Felis catus ACOT9 (Acyl-CoA thioesterase 9)

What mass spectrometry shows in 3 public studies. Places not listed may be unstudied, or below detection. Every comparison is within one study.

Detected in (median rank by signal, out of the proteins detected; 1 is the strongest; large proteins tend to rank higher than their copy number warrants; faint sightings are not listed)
- renal cortex; #700 of 2600 (1 study)
- oocytes; #1200 of 3200 (1 study)
- connective tissue; #980 of 1800 (1 study)
- renal medulla; #1100 of 2400 (1 study)